PA14_09610, Metallo-beta-lactamase domain-containing protein, Pseudomonas aeruginosa

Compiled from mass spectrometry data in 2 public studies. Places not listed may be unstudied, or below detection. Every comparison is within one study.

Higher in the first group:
Pseudomonas aeruginosa UCBPP-PA14 cells in MOPS minimal medium; transition to carbon starvation (immediately after switch) vs 48 h nitrogen starvation: 6.9x (n=4)
Pseudomonas aeruginosa UCBPP-PA14 cells in MOPS minimal medium; 24 h carbon starvation (after nitrogen starvation) vs 48 h nitrogen starvation: 2.6x (n=4)
Pseudomonas aeruginosa UCBPP-PA14 cells in MOPS minimal medium; nutrient-replete growth vs 48 h nitrogen starvation: 17x (n=4)
Pseudomonas aeruginosa PA14 liquid cultures; 3 h vs 1 h of growth: 9x (n=4)
Pseudomonas aeruginosa PA14 liquid cultures; 6 h vs 1 h of growth: 2.6x (n=4)